== Bos taurus SFT2D2 (Vesicle transport protein) ==

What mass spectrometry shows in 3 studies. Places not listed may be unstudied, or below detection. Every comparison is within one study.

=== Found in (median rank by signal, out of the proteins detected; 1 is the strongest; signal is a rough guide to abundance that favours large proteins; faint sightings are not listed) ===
milk (Bos mutus with Bos taurus)  no. 250 of 410 (1 study)
milk somatic cells  no. 530 of 1500 (1 study)

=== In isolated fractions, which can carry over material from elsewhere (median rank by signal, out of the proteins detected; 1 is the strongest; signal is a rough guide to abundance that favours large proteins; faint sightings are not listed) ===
seminal plasma, extracellular vesicles  no. 230 of 1800 (1 study)